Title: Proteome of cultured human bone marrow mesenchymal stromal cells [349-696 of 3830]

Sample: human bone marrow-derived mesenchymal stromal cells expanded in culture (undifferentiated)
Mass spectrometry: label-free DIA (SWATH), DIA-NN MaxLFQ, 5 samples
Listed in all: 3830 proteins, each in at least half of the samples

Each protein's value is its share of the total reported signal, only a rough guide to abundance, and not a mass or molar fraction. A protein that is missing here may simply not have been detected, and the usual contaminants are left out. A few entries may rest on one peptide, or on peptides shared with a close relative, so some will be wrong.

Clathrin light chain A (CLTA): 0.058%; Ras-related protein Rap-1b (RAP1B): 0.058%; Drebrin (DBN1): 0.057%; Tumor protein D54 (TPD52L2): 0.057%; Protein ERGIC-53 (LMAN1): 0.057%; Vesicle-associated membrane protein-associated protein A (VAPA): 0.056%; Heterogeneous nuclear ribonucleoprotein D-like (HNRNPDL): 0.056%; Proteolipid protein 2 (PLP2): 0.056%; Prolow-density lipoprotein receptor-related protein 1 (LRP1): 0.056%; ATP synthase peripheral stalk subunit d, mitochondrial (ATP5PD): 0.056%; Large ribosomal subunit protein eL24 (RPL24): 0.056%; X-ray repair cross-complementing protein 6 (XRCC6): 0.056%; rRNA 2'-O-methyltransferase fibrillarin (FBL): 0.055%; Proteasome subunit alpha type-4 (PSMA4): 0.055%; ADP-ribosyl cyclase/cyclic ADP-ribose hydrolase 2 (BST1): 0.055%.
Cytochrome c (CYCS): 0.055%; Probable glutathione peroxidase 8 (GPX8): 0.055%; Large ribosomal subunit protein uL14 (RPL23): 0.055%; Prohibitin-2 (PHB2): 0.055%; Small ribosomal subunit protein eS8 (RPS8): 0.055%; Large ribosomal subunit protein eL15 (RPL15): 0.055%; Small ribosomal subunit protein eS6 (RPS6): 0.055%; Lysosomal alpha-glucosidase (GAA): 0.055%; Sorbin and SH3 domain-containing protein 2 (SORBS2): 0.055%; Serine hydroxymethyltransferase, mitochondrial (SHMT2): 0.054%; Atlastin-3 (ATL3): 0.054%; ADP/ATP translocase 3 (SLC25A6): 0.054%; Adipocyte plasma membrane-associated protein (APMAP): 0.054%; Rho GDP-dissociation inhibitor 1 (ARHGDIA): 0.054%; Procollagen-lysine,2-oxoglutarate 5-dioxygenase 1 (PLOD1): 0.054%.
Small ribosomal subunit protein eS10 (RPS10): 0.054%; UV excision repair protein RAD23 homolog B (RAD23B): 0.054%; Heterochromatin protein 1-binding protein 3 (HP1BP3): 0.054%; Protein TFG (TFG): 0.054%; Malate dehydrogenase, cytoplasmic (MDH1): 0.054%; Reticulon-3 (RTN3): 0.053%; Leukocyte surface antigen CD47 (CD47): 0.053%; 3-ketoacyl-CoA thiolase, mitochondrial (ACAA2): 0.053%; SPARC (SPARC): 0.053%; Aspartate aminotransferase, mitochondrial (GOT2): 0.053%; ATP synthase peripheral stalk subunit b, mitochondrial (ATP5PB): 0.053%; Large ribosomal subunit protein uL2 (RPL8): 0.053%; Protein S100-A11 (S100A11): 0.052%; Dolichyl-diphosphooligosaccharide--protein glycosyltransferase subunit DAD1 (DAD1): 0.052%; Large ribosomal subunit protein uL23 (RPL23A): 0.052%.
Large ribosomal subunit protein eL6 (RPL6): 0.052%; Guanine nucleotide-binding protein G(s) subunit alpha isoforms short (GNAS): 0.051%; Prolyl 3-hydroxylase 1 (P3H1): 0.051%; Protein canopy homolog 2 (CNPY2): 0.051%; PRA1 family protein 2 (PRAF2): 0.051%; Protein transport protein Sec61 subunit beta (SEC61B): 0.05%; Core histone macro-H2A.1 (MACROH2A1): 0.05%; Catechol O-methyltransferase (COMT): 0.05%; Transmembrane emp24 domain-containing protein 10 (TMED10): 0.05%; Peptidyl-prolyl cis-trans isomerase C (PPIC): 0.05%; Membrane-associated progesterone receptor component 1 (PGRMC1): 0.05%; Calponin-1 (CNN1): 0.05%; 1,4-alpha-glucan-branching enzyme (GBE1): 0.05%; Non-selective voltage-gated ion channel VDAC3 (VDAC3): 0.049%; Sodium/potassium-transporting ATPase subunit alpha-1 (ATP1A1): 0.049%.
Paralemmin-1 (PALM): 0.049%; Serine/arginine-rich splicing factor 1 (SRSF1): 0.049%; F-actin-capping protein subunit alpha-1 (CAPZA1): 0.049%; Large ribosomal subunit protein uL10 (RPLP0): 0.049%; Large ribosomal subunit protein eL30 (RPL30): 0.049%; Large ribosomal subunit protein uL18 (RPL5): 0.049%; Beta-hexosaminidase subunit alpha (HEXA): 0.049%; Ras-related protein Rab-10 (RAB10): 0.049%; Ras-related protein R-Ras (RRAS): 0.049%; Ras-related protein Rab-14 (RAB14): 0.049%; UMP-CMP kinase (CMPK1): 0.048%; Guanine nucleotide-binding protein subunit alpha-11 (GNA11): 0.048%; ADP/ATP translocase 1 (SLC25A4): 0.048%; Serine/threonine-protein phosphatase PP1-beta catalytic subunit (PPP1CB): 0.048%; Prosaposin (PSAP): 0.048%.
Lysosome-associated membrane glycoprotein 2 (LAMP2): 0.048%; HLA class I histocompatibility antigen, C alpha chain (HLA-C): 0.048%; Tissue alpha-L-fucosidase (FUCA1): 0.048%; Adenylate kinase 4, mitochondrial (AK4): 0.048%; Poly(rC)-binding protein 1 (PCBP1): 0.048%; Perilipin-3 (PLIN3): 0.048%; Large ribosomal subunit protein uL3 (RPL3): 0.048%; Thioredoxin domain-containing protein 12 (TXNDC12): 0.048%; C-type mannose receptor 2 (MRC2): 0.048%; Large ribosomal subunit protein eL32 (RPL32): 0.048%; Parkinson disease protein 7 (PARK7): 0.048%; Hepatoma-derived growth factor (HDGF): 0.047%; Signal peptidase complex subunit 3 (SPCS3): 0.047%; Collagen alpha-2(VI) chain (COL6A2): 0.047%; Poly(rC)-binding protein 2 (PCBP2): 0.047%.
Vacuolar protein sorting-associated protein 26A (VPS26A): 0.047%; Transmembrane glycoprotein NMB (GPNMB): 0.047%; Myosin-10 (MYH10): 0.047%; Septin-7 (SEPTIN7): 0.046%; Interleukin enhancer-binding factor 2 (ILF2): 0.046%; Electron transfer flavoprotein subunit beta (ETFB): 0.046%; Sulfide:quinone oxidoreductase, mitochondrial (SQOR): 0.046%; Eukaryotic initiation factor 4A-I (EIF4A1): 0.046%; Nucleobindin-2 (NUCB2): 0.046%; Fascin (FSCN1): 0.046%; Stress-induced-phosphoprotein 1 (STIP1): 0.045%; Small ribosomal subunit protein uS10 (RPS20): 0.045%; Actin-related protein 2/3 complex subunit 1B (ARPC1B): 0.045%; Importin subunit beta-1 (KPNB1): 0.045%; Persulfide dioxygenase ETHE1, mitochondrial (ETHE1): 0.045%.
Proteasome subunit beta type-4 (PSMB4): 0.045%; Insulin-like growth factor-binding protein 5 (IGFBP5): 0.045%; Ferritin light chain (FTL): 0.045%; Coatomer subunit alpha (COPA): 0.044%; Septin-11 (SEPTIN11): 0.044%; Electron transfer flavoprotein subunit alpha, mitochondrial (ETFA): 0.044%; Large ribosomal subunit protein eL28 (RPL28): 0.044%; Protein AHNAK2 (AHNAK2): 0.044%; Serpin B6 (SERPINB6): 0.044%; Alpha-N-acetylgalactosaminidase (NAGA): 0.044%; Ras-related protein Rab-11B (RAB11B): 0.043%; Neuroplastin (NPTN): 0.043%; Tripeptidyl-peptidase 1 (TPP1): 0.043%; Carboxypeptidase Q (CPQ): 0.043%; 14-3-3 protein theta (YWHAQ): 0.043%.
Collagen alpha-3(VI) chain (COL6A3): 0.043%; Argininosuccinate synthase (ASS1): 0.043%; 5'-3' exonuclease PLD3 (PLD3): 0.043%; Lysosomal acid glucosylceramidase (GBA1): 0.043%; Dipeptidyl peptidase 4 (DPP4): 0.043%; Cell division control protein 42 homolog (CDC42): 0.042%; Lamin-B2 (LMNB2): 0.042%; PDZ and LIM domain protein 1 (PDLIM1): 0.042%; Endoplasmic reticulum-Golgi intermediate compartment protein 1 (ERGIC1): 0.042%; Proteasome subunit beta type-6 (PSMB6): 0.042%; BTB/POZ domain-containing protein KCTD12 (KCTD12): 0.042%; Proteasome subunit alpha type-1 (PSMA1): 0.042%; Phosphatidylethanolamine-binding protein 1 (PEBP1): 0.042%; Synaptophysin-like protein 1 (SYPL1): 0.042%; Serine--tRNA ligase, cytoplasmic (SARS1): 0.041%.
Vasorin (VASN): 0.041%; Delta(3,5)-Delta(2,4)-dienoyl-CoA isomerase, mitochondrial (ECH1): 0.041%; MICOS complex subunit MIC60 (IMMT): 0.041%; Extended synaptotagmin-1 (ESYT1): 0.041%; Transmembrane emp24 domain-containing protein 9 (TMED9): 0.041%; Small ribosomal subunit protein eS24 (RPS24): 0.041%; Integrin alpha-11 (ITGA11): 0.041%; Heterogeneous nuclear ribonucleoprotein R (HNRNPR): 0.041%; Succinate dehydrogenase [ubiquinone] iron-sulfur subunit, mitochondrial (SDHB): 0.041%; Epididymis-specific alpha-mannosidase (MAN2B2): 0.041%; PDZ and LIM domain protein 2 (PDLIM2): 0.04%; Atrial natriuretic peptide receptor 3 (NPR3): 0.04%; Polypyrimidine tract-binding protein 2 (PTBP2): 0.04%; CD166 antigen (ALCAM): 0.04%; Vesicle-fusing ATPase (NSF): 0.04%.
Nascent polypeptide-associated complex subunit alpha, muscle-specific form (NACA): 0.04%; ATP synthase F(0) complex subunit e, mitochondrial (ATP5ME): 0.04%; Calpain small subunit 1 (CAPNS1): 0.04%; Ras-related protein Rab-6A (RAB6A): 0.04%; Proteasome subunit alpha type-6 (PSMA6): 0.04%; Protein transport protein Sec31A (SEC31A): 0.04%; Very long-chain specific acyl-CoA dehydrogenase, mitochondrial (ACADVL): 0.04%; Large ribosomal subunit protein eL21 (RPL21): 0.039%; 3-hydroxyacyl-CoA dehydrogenase type-2 (HSD17B10): 0.039%; Syntaxin-12 (STX12): 0.039%; Basement membrane-specific heparan sulfate proteoglycan core protein (HSPG2): 0.039%; T-complex protein 1 subunit alpha (TCP1): 0.039%; Lysosomal protective protein (CTSA): 0.039%; Acetyl-CoA acetyltransferase, mitochondrial (ACAT1): 0.039%; NAD(P)H dehydrogenase [quinone] 1 (NQO1): 0.039%.
Single-stranded DNA-binding protein, mitochondrial (SSBP1): 0.039%; Signal peptide peptidase (HM13): 0.038%; Heterogeneous nuclear ribonucleoprotein L (HNRNPL): 0.038%; Dipeptidyl peptidase 2 (DPP7): 0.038%; PALM2-AKAP2 fusion protein (PALM2AKAP2): 0.038%; Glucose-6-phosphate 1-dehydrogenase (G6PD): 0.038%; SH3 domain-binding glutamic acid-rich-like protein 3 (SH3BGRL3): 0.038%; Immediate early response 3-interacting protein 1 (IER3IP1): 0.038%; Arylsulfatase B (ARSB): 0.038%; Proteasome subunit alpha type-3 (PSMA3): 0.038%; Epithelial membrane protein 3 (EMP3): 0.038%; Small nuclear ribonucleoprotein Sm D2 (SNRPD2): 0.038%; Calpain-2 catalytic subunit (CAPN2): 0.038%; Alpha-adducin (ADD1): 0.038%; Proteasome subunit alpha type-2 (PSMA2): 0.038%.
UTP--glucose-1-phosphate uridylyltransferase (UGP2): 0.038%; Fructose-bisphosphate aldolase C (ALDOC): 0.038%; EH domain-containing protein 1 (EHD1): 0.038%; Rab GDP dissociation inhibitor beta (GDI2): 0.038%; T-complex protein 1 subunit beta (CCT2): 0.038%; Transcription intermediary factor 1-beta (TRIM28): 0.037%; Cytochrome c oxidase subunit 5A, mitochondrial (COX5A): 0.037%; Enoyl-CoA hydratase, mitochondrial (ECHS1): 0.037%; Collagen alpha-1(III) chain (COL3A1): 0.037%; CDP-diacylglycerol--inositol 3-phosphatidyltransferase (CDIPT): 0.037%; Delta-1-pyrroline-5-carboxylate synthase (ALDH18A1): 0.037%; Succinate--CoA ligase [ADP/GDP-forming] subunit alpha, mitochondrial (SUCLG1): 0.037%; Splicing factor, proline- and glutamine-rich (SFPQ): 0.037%; Superoxide dismutase [Cu-Zn] (SOD1): 0.037%; Tubulin beta-2A chain (TUBB2A): 0.037%.
Complement component 1 Q subcomponent-binding protein, mitochondrial (C1QBP): 0.037%; Cytochrome c oxidase subunit 6C (COX6C): 0.037%; Eukaryotic translation initiation factor 6 (EIF6): 0.036%; Protein-glutamine gamma-glutamyltransferase 2 (TGM2): 0.036%; ADP-ribosylation factor-like protein 8B (ARL8B): 0.036%; Ras-related protein Rab-5C (RAB5C): 0.036%; Plasma membrane calcium-transporting ATPase 4 (ATP2B4): 0.036%; GTP:AMP phosphotransferase AK3, mitochondrial (AK3): 0.036%; Sodium/potassium-transporting ATPase subunit beta-3 (ATP1B3): 0.036%; Heterogeneous nuclear ribonucleoprotein H (HNRNPH1): 0.036%; Integrin alpha-V (ITGAV): 0.036%; Vigilin (HDLBP): 0.036%; T-complex protein 1 subunit gamma (CCT3): 0.036%; Protein transport protein Sec61 subunit alpha isoform 1 (SEC61A1): 0.036%; Platelet-derived growth factor receptor beta (PDGFRB): 0.036%.
Large ribosomal subunit protein uL29 (RPL35): 0.036%; 2,4-dienoyl-CoA reductase [(3E)-enoyl-CoA-producing], mitochondrial (DECR1): 0.036%; Asparagine--tRNA ligase, cytoplasmic (NARS1): 0.036%; Syntaxin-7 (STX7): 0.036%; Catenin alpha-1 (CTNNA1): 0.036%; Dynactin subunit 2 (DCTN2): 0.036%; Transforming growth factor-beta-induced protein ig-h3 (TGFBI): 0.035%; Fermitin family homolog 2 (FERMT2): 0.035%; Far upstream element-binding protein 1 (FUBP1): 0.035%; Monocarboxylate transporter 4 (SLC16A3): 0.035%; Polypyrimidine tract-binding protein 1 (PTBP1): 0.035%; ADP-ribosylation factor 6 (ARF6): 0.035%; Phosphoglycerate mutase 1 (PGAM1): 0.035%; ATP synthase F(0) complex subunit a (MT-ATP6): 0.035%; Isoleucine--tRNA ligase, cytoplasmic (IARS1): 0.035%.
NADH dehydrogenase [ubiquinone] flavoprotein 2, mitochondrial (NDUFV2): 0.034%; RNA-splicing ligase RtcB homolog (RTCB): 0.034%; Far upstream element-binding protein 2 (KHSRP): 0.034%; ATP-dependent RNA helicase A (DHX9): 0.034%; Large ribosomal subunit protein eL19 (RPL19): 0.034%; Cytoplasmic dynein 1 heavy chain 1 (DYNC1H1): 0.034%; Saccharopine dehydrogenase-like oxidoreductase (SCCPDH): 0.034%; Small COPII coat GTPase SAR1A (SAR1A): 0.034%; Coatomer subunit beta (COPB1): 0.034%; 3-hydroxyisobutyrate dehydrogenase, mitochondrial (HIBADH): 0.034%; Ras-related protein Rab-2A (RAB2A): 0.034%; Large ribosomal subunit protein eL20 (RPL18A): 0.034%; Ezrin (EZR): 0.034%; Heterogeneous nuclear ribonucleoprotein U-like protein 2 (HNRNPUL2): 0.034%; Butyrophilin-like protein 9 (BTNL9): 0.034%.
Vacuolar protein sorting-associated protein 35 (VPS35): 0.034%; F-actin-capping protein subunit alpha-2 (CAPZA2): 0.034%; 26S proteasome regulatory subunit 10B (PSMC6): 0.034%; Terminal uridylyltransferase 4 (TUT4): 0.034%; Coatomer subunit beta' (COPB2): 0.033%; Small ribosomal subunit protein eS21 (RPS21): 0.033%; Dihydrolipoyl dehydrogenase, mitochondrial (DLD): 0.033%; Small ribosomal subunit protein eS26 (RPS26): 0.033%; Guanine nucleotide-binding protein G(q) subunit alpha (GNAQ): 0.033%; ATP-dependent DNA helicase Q1 (RECQL): 0.033%; Emerin (EMD): 0.033%; RNA-binding protein Raly (RALY): 0.033%; Multifunctional procollagen lysine hydroxylase and glycosyltransferase LH3 (PLOD3): 0.033%; Collagen alpha-1(V) chain (COL5A1): 0.033%; Coronin-1B (CORO1B): 0.033%.
Protein arginine N-methyltransferase 1 (PRMT1): 0.033%; T-complex protein 1 subunit delta (CCT4): 0.033%; Calcium/calmodulin-dependent protein kinase type II subunit delta (CAMK2D): 0.033%; Pyruvate dehydrogenase E1 component subunit alpha, somatic form, mitochondrial (PDHA1): 0.033%; Serine/threonine-protein phosphatase 2A 65 kDa regulatory subunit A alpha isoform (PPP2R1A): 0.033%; Sideroflexin-3 (SFXN3): 0.033%; Protein Niban 2 (NIBAN2): 0.033%; Eukaryotic translation initiation factor 2 subunit 1 (EIF2S1): 0.033%; BAG family molecular chaperone regulator 2 (BAG2): 0.033%; Ornithine aminotransferase, mitochondrial (OAT): 0.032%; Nucleobindin-1 (NUCB1): 0.032%; Profilin-2 (PFN2): 0.032%; Matrix metalloproteinase-14 (MMP14): 0.032%; Sorting nexin-3 (SNX3): 0.032%; Aspartate--tRNA ligase, cytoplasmic (DARS1): 0.032%.
Fibrillin-1 (FBN1): 0.032%; Very-long-chain (3R)-3-hydroxyacyl-CoA dehydratase 3 (HACD3): 0.032%; Follistatin-related protein 1 (FSTL1): 0.032%; Protein disulfide-isomerase TMX3 (TMX3): 0.032%; Adenosylhomocysteinase (AHCY): 0.032%; Inactive C-alpha-formylglycine-generating enzyme 2 (SUMF2): 0.032%; Sorting nexin-9 (SNX9): 0.032%; RNA-binding motif protein, X chromosome (RBMX): 0.032%; Pentraxin-related protein PTX3 (PTX3): 0.032%; Threonine--tRNA ligase 1, cytoplasmic (TARS1): 0.032%; Sarcoplasmic/endoplasmic reticulum calcium ATPase 2 (ATP2A2): 0.032%; Lupus La protein (SSB): 0.032%; Phosphoglucomutase-1 (PGM1): 0.032%; Heat shock 70 kDa protein 4 (HSPA4): 0.032%; CCN family member 2 (CCN2): 0.031%.
Chondroitin sulfate proteoglycan 4 (CSPG4): 0.031%; Clathrin light chain B (CLTB): 0.031%; Proteasome subunit beta type-7 (PSMB7): 0.031%; Enoyl-CoA delta isomerase 1, mitochondrial (ECI1): 0.031%; Mitochondrial carrier homolog 2 (MTCH2): 0.031%; Eukaryotic translation initiation factor 5 (EIF5): 0.031%; KH domain-containing, RNA-binding, signal transduction-associated protein 1 (KHDRBS1): 0.031%; Oligoribonuclease, mitochondrial (REXO2): 0.031%; T-complex protein 1 subunit eta (CCT7): 0.031%; Proteasome subunit alpha type-5 (PSMA5): 0.031%; Sideroflexin-1 (SFXN1): 0.031%; Polypeptide N-acetylgalactosaminyltransferase 1 (GALNT1): 0.031%; Small nuclear ribonucleoprotein Sm D1 (SNRPD1): 0.031%; Small ribosomal subunit protein uS14 (RPS29): 0.031%; Isocitrate dehydrogenase [NADP], mitochondrial (IDH2): 0.031%.
Fumarate hydratase, mitochondrial (FH): 0.031%; Rab GDP dissociation inhibitor alpha (GDI1): 0.031%; Neudesin (NENF): 0.03%; Protocadherin Fat 3 (FAT3): 0.03%; Tenascin (TNC): 0.03%; Myosin-14 (MYH14): 0.03%; 182 kDa tankyrase-1-binding protein (TNKS1BP1): 0.03%; Tumor protein p53-inducible protein 11 (TP53I11): 0.03%; ELAV-like protein 1 (ELAVL1): 0.03%; Cullin-associated NEDD8-dissociated protein 1 (CAND1): 0.03%; Aldehyde dehydrogenase, mitochondrial (ALDH2): 0.03%; Mitogen-activated protein kinase 1 (MAPK1): 0.03%; Signal peptidase complex subunit 2 (SPCS2): 0.03%; Adenosine 5'-monophosphoramidase HINT1 (HINT1): 0.03%; 28 kDa heat- and acid-stable phosphoprotein (PDAP1): 0.03%.
Translocon-associated protein subunit gamma (SSR3): 0.03%; ERO1-like protein alpha (ERO1A): 0.03%; T-complex protein 1 subunit zeta (CCT6A): 0.03%; Annexin A11 (ANXA11): 0.03%; Cadherin-11 (CDH11): 0.03%; Nuclear transport factor 2 (NUTF2): 0.03%; 26S proteasome non-ATPase regulatory subunit 8 (PSMD8): 0.03%; Matrin-3 (MATR3): 0.03%; Protein disulfide-isomerase A5 (PDIA5): 0.029%; Bifunctional glutamate/proline--tRNA ligase (EPRS1): 0.029%; Acidic leucine-rich nuclear phosphoprotein 32 family member A (ANP32A): 0.029%; Glutathione S-transferase 3, mitochondrial (MGST3): 0.029%; Protein S100-A4 (S100A4): 0.029%; NADH dehydrogenase [ubiquinone] iron-sulfur protein 2, mitochondrial (NDUFS2): 0.029%; Sterol carrier protein 2 (SCP2): 0.029%.
Protein transport protein Sec23A (SEC23A): 0.029%; Tricarboxylate transport protein, mitochondrial (SLC25A1): 0.029%; Tropomodulin-3 (TMOD3): 0.029%; Phosphatidylinositol-binding clathrin assembly protein (PICALM): 0.029%; Nucleosome assembly protein 1-like 1 (NAP1L1): 0.029%; Small ribosomal subunit protein uS7 (RPS5): 0.029%; Fibroblast growth factor 2 (FGF2): 0.029%; Serine/threonine-protein phosphatase PP1-alpha catalytic subunit (PPP1CA): 0.029%; Lipoma-preferred partner (LPP): 0.029%; 26S proteasome regulatory subunit 7 (PSMC2): 0.029%; Scaffold protein ILK (ILK): 0.029%; Proteasome subunit beta type-2 (PSMB2): 0.029%; Lactadherin (MFGE8): 0.029%; Coatomer subunit delta (ARCN1): 0.028%; GDP-fucose protein O-fucosyltransferase 1 (POFUT1): 0.028%.
Multiple coagulation factor deficiency protein 2 (MCFD2): 0.028%; Hsp90 co-chaperone Cdc37 (CDC37): 0.028%; Endothelial protein C receptor (PROCR): 0.028%.